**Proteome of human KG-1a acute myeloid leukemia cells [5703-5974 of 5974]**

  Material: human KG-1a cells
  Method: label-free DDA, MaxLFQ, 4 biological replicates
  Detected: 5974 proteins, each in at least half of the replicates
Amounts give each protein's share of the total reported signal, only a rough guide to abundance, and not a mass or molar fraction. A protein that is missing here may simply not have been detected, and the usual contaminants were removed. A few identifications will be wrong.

rank	gene_name	accession	abundance (ppm)	seen_in
5703	SURF1	Q15526	2.9	4/4
5704	PHF21A	Q96BD5	2.8	4/4
5705	RNASEH1	O60930	2.8	3/4
5706	MGAT4B	Q9UQ53	2.8	3/4
5707	SLC27A1	Q6PCB7	2.8	3/4
5708	ANKZF1	Q9H8Y5	2.8	2/4
5709	AGO3	Q9H9G7	2.8	3/4
5710	RAD51C	O43502	2.8	3/4
5711	GIMAP6	Q6P9H5	2.8	4/4
5712	RIOK3	O14730	2.8	3/4
5713	MEAK7	Q6P9B6	2.8	3/4
5714	GPS2	Q13227	2.8	2/4
5715	IQCB1	Q15051	2.8	2/4
5716	FBXO9	Q9UK97	2.8	2/4
5717	UBAP1	Q9NZ09	2.7	3/4
5718	MASTL	Q96GX5	2.7	3/4
5719	STAT4	Q14765	2.7	2/4
5720	FBXL12	Q9NXK8	2.7	3/4
5721	SH3BP5L	Q7L8J4	2.7	2/4
5722	MTO1	Q9Y2Z2	2.7	3/4
5723	ECHDC3	Q96DC8	2.7	2/4
5724	ATP13A2	Q9NQ11	2.7	4/4
5725	JUNB	P17275	2.7	2/4
5726	PALD1	Q9ULE6	2.7	4/4
5727	MX2	P20592	2.7	3/4
5728	NDUFAF6	Q330K2	2.7	2/4
5729	TBPL1	P62380	2.7	2/4
5730	TUBGCP5	Q96RT8	2.6	3/4
5731	WDR91	A4D1P6	2.6	3/4
5732	TRIM11	Q96F44	2.6	2/4
5733	TAF1C	Q15572	2.6	3/4
5734	TADA1	Q96BN2	2.6	3/4
5735	IL1B	P01584	2.6	3/4
5736	NCK2	O43639	2.6	2/4
5737	NEK4	P51957	2.6	3/4
5738	RNF149	Q8NC42	2.6	4/4
5739	PARL	Q9H300	2.6	2/4
5740	ZBED4	O75132	2.6	3/4
5741	MYC	P01106	2.6	2/4
5742	KYAT1	Q16773	2.6	3/4
5743	KDM2B	Q8NHM5	2.6	2/4
5744	ZNF106	Q9H2Y7	2.6	2/4
5745	MTRR	Q9UBK8	2.6	2/4
5746	GNA12	Q03113	2.6	3/4
5747	PAPOLG	Q9BWT3	2.6	2/4
5748	CCDC32	Q9BV29	2.5	2/4
5749	PDSS2	Q86YH6	2.5	2/4
5750	OSBPL2	Q9H1P3	2.5	3/4
5751	FBXW2	Q9UKT8	2.5	4/4
5752	C1orf21	Q9H246	2.5	2/4
5753	ZHX3	Q9H4I2	2.5	3/4
5754	TRIM9	Q9C026	2.5	2/4
5755	MICU2	Q8IYU8	2.5	2/4
5756	BCL2L12	Q9HB09	2.5	2/4
5757	MTMR14	Q8NCE2	2.5	2/4
5758	COG8	Q96MW5	2.5	2/4
5759	HGSNAT	Q68CP4	2.5	2/4
5760	RFXANK	O14593	2.4	3/4
5761	POP5	Q969H6	2.4	2/4
5762	RAB2B	Q8WUD1	2.4	2/4
5763	SH2D3C	Q8N5H7	2.4	3/4
5764	MSL3	Q8N5Y2	2.4	3/4
5765	TGFBR1	P36897	2.4	3/4
5766	TMEM14C	Q9P0S9	2.4	2/4
5767	LRR1	Q96L50	2.4	3/4
5768	BLTP2	Q14667	2.4	2/4
5769	ILRUN	Q9H6K1	2.4	3/4
5770	HS6ST1	O60243	2.4	3/4
5771	LYST	Q99698	2.4	2/4
5772	ALKBH4	Q9NXW9	2.4	3/4
5773	VSIR	Q9H7M9	2.4	4/4
5774	SLC20A2	Q08357	2.4	2/4
5775	JARID2	Q92833	2.4	2/4
5776	DDX11	Q96FC9	2.4	2/4
5777	FCSK	Q8N0W3	2.3	3/4
5778	ERICH1	Q86X53	2.3	3/4
5779	SS18L1	O75177	2.3	2/4
5780	VEZT	Q9HBM0	2.3	2/4
5781	UBTD2	Q8WUN7	2.3	2/4
5782	ZNF292	O60281	2.3	2/4
5783	MLLT10	P55197	2.3	2/4
5784	TBXAS1	P24557	2.3	4/4
5785	OCRL	Q01968	2.3	2/4
5786	SLC35B1	P78383	2.3	4/4
5787	B3GLCT	Q6Y288	2.3	2/4
5788	CDT1	Q9H211	2.3	2/4
5789	CRELD1	Q96HD1	2.3	2/4
5790	RNFT1	Q5M7Z0	2.3	3/4
5791	RPP14	O95059	2.2	2/4
5792	GIMAP2	Q9UG22	2.2	3/4
5793	TMEM128	Q5BJH2	2.2	4/4
5794	PLA2G15	Q8NCC3	2.2	2/4
5795	YOD1	Q5VVQ6	2.2	3/4
5796	TP53I11	O14683	2.2	2/4
5797	TDRD7	Q8NHU6	2.2	4/4
5798	WWP2	O00308	2.2	2/4
5799	ATAD5	Q96QE3	2.2	2/4
5800	S1PR4	O95977	2.2	2/4
5801	GTF3C6	Q969F1	2.2	2/4
5802	PARP16	Q8N5Y8	2.2	3/4
5803	PIK3R2	O00459	2.2	2/4
5804	NAPRT	Q6XQN6	2.2	3/4
5805	C1GALT1	Q9NS00	2.1	2/4
5806	ATP7A	Q04656	2.1	2/4
5807	MPV17L2	Q567V2	2.1	4/4
5808	FAM3A	P98173	2.1	2/4
5809	TNFAIP2	Q03169	2.1	3/4
5810	ADD2	P35612	2.1	3/4
5811	ARFRP1	Q13795	2.1	2/4
5812	CNOT6	Q9ULM6	2.1	3/4
5813	SLC17A5	Q9NRA2	2.1	3/4
5814	PACSIN3	Q9UKS6	2.1	2/4
5815	FAM117B	Q6P1L5	2.1	3/4
5816	PDLIM7	Q9NR12	2.1	2/4
5817	SLC25A10	Q9UBX3	2	2/4
5818	PACS2	Q86VP3	2	4/4
5819	TMEM230	Q96A57	2	2/4
5820	RAI14	Q9P0K7	2	2/4
5821	MON1B	Q7L1V2	2	2/4
5822	PEX1	O43933	2	3/4
5823	BCL3	P20749	2	3/4
5824	TMEM69	Q5SWH9	2	2/4
5825	C9JYP6	C9JYP6	2	3/4
5826	VSTM1	Q6UX27	2	2/4
5827	FIRRM	Q9NSG2	2	4/4
5828	SLC25A30	Q5SVS4	2	3/4
5829	MB21D2	Q8IYB1	2	2/4
5830	COX18	Q8N8Q8	1.9	3/4
5831	MAP3K11	Q16584	1.9	3/4
5832	RGS14	O43566	1.9	3/4
5833	TNFRSF1A	P19438	1.9	2/4
5834	STK25	O00506	1.9	2/4
5835	GLCCI1	Q86VQ1	1.9	2/4
5836	ANO6	Q4KMQ2	1.9	2/4
5837	PET117	Q6UWS5	1.9	3/4
5838	ZBTB33	Q86T24	1.8	2/4
5839	MYSM1	Q5VVJ2	1.8	2/4
5840	HMBOX1	Q6NT76	1.8	2/4
5841	LRRC42	Q9Y546	1.8	2/4
5842	PPP2R2D	Q66LE6	1.8	2/4
5843	HLCS	P50747	1.8	2/4
5844	DDX60	Q8IY21	1.8	2/4
5845	CLN3	Q13286	1.8	2/4
5846	PIK3CD	O00329	1.8	3/4
5847	ITGA3	P26006	1.8	3/4
5848	EXOG	Q9Y2C4	1.8	2/4
5849	GATAD1	Q8WUU5	1.8	2/4
5850	EMC10	Q5UCC4	1.7	2/4
5851	IFIT2	P09913	1.7	2/4
5852	WDR73	Q6P4I2	1.7	2/4
5853	ZNF184	Q99676	1.7	2/4
5854	LAMTOR4	Q0VGL1	1.7	2/4
5855	POGK	Q9P215	1.7	2/4
5856	MFN1	Q8IWA4	1.7	2/4
5857	JAG1	P78504	1.7	2/4
5858	TMEM164	Q5U3C3	1.7	2/4
5859	PPP1R9A	Q9ULJ8	1.7	2/4
5860	RARS2	Q5T160	1.7	2/4
5861	CTBS	Q01459	1.7	2/4
5862	PARP12	Q9H0J9	1.6	2/4
5863	ZBTB44	Q8NCP5	1.6	2/4
5864	ZFC3H1	O60293	1.6	2/4
5865	TDRKH	Q9Y2W6	1.6	2/4
5866	POLR1H	Q9P1U0	1.6	2/4
5867	SUMF1	Q8NBK3	1.6	2/4
5868	DHRS1	Q96LJ7	1.6	2/4
5869	YIPF3	Q9GZM5	1.6	2/4
5870	FBXO42	Q6P3S6	1.6	2/4
5871	ALKBH7	Q9BT30	1.6	2/4
5872	CCND3	P30281	1.6	2/4
5873	ADCY7	P51828	1.6	2/4
5874	ZNF516	Q92618	1.6	2/4
5875	ADARB1	P78563	1.6	2/4
5876	PIK3C2A	O00443	1.6	2/4
5877	NAGPA	Q9UK23	1.6	2/4
5878	TTC7B	Q86TV6	1.6	2/4
5879	SLC5A3	P53794	1.6	2/4
5880	SHTN1	A0MZ66	1.6	2/4
5881	PRR11	Q96HE9	1.6	2/4
5882	TNRC6A	Q8NDV7	1.6	2/4
5883	TATDN2	Q93075	1.6	2/4
5884	MEX3B	Q6ZN04	1.5	2/4
5885	ZNF618	Q5T7W0	1.5	2/4
5886	SLC30A5	Q8TAD4	1.5	2/4
5887	DTWD2	Q8NBA8	1.5	2/4
5888	ACOT8	O14734	1.5	2/4
5889	RECK	O95980	1.5	2/4
5890	TLNRD1	Q9H1K6	1.5	2/4
5891	HAUS2	Q9NVX0	1.5	2/4
5892	PCYOX1L	Q8NBM8	1.5	2/4
5893	ANKRD52	Q8NB46	1.5	2/4
5894	SP4	Q02446	1.5	2/4
5895	MUL1	Q969V5	1.5	2/4
5896	SH3PXD2B	A1X283	1.5	3/4
5897	ATG4C	Q96DT6	1.5	2/4
5898	SLC4A7	Q9Y6M7	1.5	2/4
5899	FES	P07332	1.5	2/4
5900	C14orf119	Q9NWQ9	1.5	2/4
5901	CYB5R1	Q9UHQ9	1.5	2/4
5902	PIP5K1C	O60331	1.5	2/4
5903	INO80E	Q8NBZ0	1.4	2/4
5904	TNFAIP3	P21580	1.4	2/4
5905	FASTKD3	Q14CZ7	1.4	2/4
5906	FBXL20	Q96IG2	1.4	2/4
5907	SMDT1	Q9H4I9	1.4	2/4
5908	LAMC1	P11047	1.4	2/4
5909	MRPL52	Q86TS9	1.4	2/4
5910	TFPT	P0C1Z6	1.4	2/4
5911	TM2D3	Q9BRN9	1.4	2/4
5912	ARID3A	Q99856	1.4	2/4
5913	AMMECR1	Q9Y4X0	1.4	2/4
5914	LATS2	Q9NRM7	1.4	2/4
5915	LEPROTL1	O95214	1.3	2/4
5916	DUSP22	Q9NRW4	1.3	2/4
5917	ZNF8	P17098	1.3	2/4
5918	ATR	Q13535	1.3	2/4
5919	ARHGAP11A	Q6P4F7	1.3	2/4
5920	PACC1	Q9H813	1.3	2/4
5921	HJURP	Q8NCD3	1.3	2/4
5922	YEATS2	Q9ULM3	1.3	2/4
5923	CTDSP1	Q9GZU7	1.3	2/4
5924	BICD1	Q96G01	1.3	2/4
5925	AMD1	P17707	1.3	2/4
5926	ORMDL2	Q53FV1	1.3	2/4
5927	CNPY4	Q8N129	1.3	2/4
5928	HSDL1	Q3SXM5	1.2	2/4
5929	CEBPB	P17676	1.2	2/4
5930	OBSL1	O75147	1.2	2/4
5931	MARF1	Q9Y4F3	1.2	2/4
5932	WRAP53	Q9BUR4	1.2	2/4
5933	NCF4	Q15080	1.2	2/4
5934	CENPS	Q8N2Z9	1.2	2/4
5935	ANAPC16	Q96DE5	1.2	2/4
5936	RBM38/RBM24	Q9H0Z9	1.2	2/4
5937	DHRS13	Q6UX07	1.2	2/4
5938	OSGEPL1	Q9H4B0	1.1	2/4
5939	RGPD8	O14715	1.1	2/4
5940	TPRN	Q4KMQ1	1.1	2/4
5941	GNPTAB	Q3T906	1.1	2/4
5942	CLK2	P49760	1.1	2/4
5943	TM7SF3	Q9NS93	1.1	2/4
5944	ZEB1	P37275	1.1	4/4
5945	CLDND1	Q9NY35	1.1	2/4
5946	DHRSX	Q8N5I4	1.1	2/4
5947	KCTD18	Q6PI47	1.1	2/4
5948	MLLT11	Q13015	1.1	2/4
5949	ZZZ3	Q8IYH5	1.1	2/4
5950	STRADA	Q7RTN6	1	2/4
5951	AIF1	P55008	1	2/4
5952	ZBTB21	Q9ULJ3	1	2/4
5953	LZTR1	Q8N653	1	2/4
5954	TENT2	Q6PIY7	0.96	2/4
5955	PPP3CC	P48454	0.95	2/4
5956	AP5S1	Q9NUS5	0.93	2/4
5957	RAB29	O14966	0.89	2/4
5958	XRCC3	O43542	0.88	2/4
5959	WDFY2	Q96P53	0.87	2/4
5960	NUDT22	Q9BRQ3	0.84	2/4
5961	DPF3	Q92784	0.82	2/4
5962	PEDS1	A5PLL7	0.81	2/4
5963	LRRC1	Q9BTT6	0.76	2/4
5964	POMGNT2	Q8NAT1	0.75	2/4
5965	C2orf76	Q3KRA6	0.74	2/4
5966	POT1	Q9NUX5	0.71	2/4
5967	ANAPC13	Q9BS18	0.71	2/4
5968	TADA2B	Q86TJ2	0.67	2/4
5969	SLC29A2	Q14542	0.6	2/4
5970	YAE1	Q9NRH1	0.59	2/4
5971	DTWD1	Q8N5C7	0.54	2/4
5972	RAB31	Q13636	0.53	2/4
5973	NT5DC2	Q9H857	0.48	2/4
5974	TRAPPC10	P48553	0.45	2/4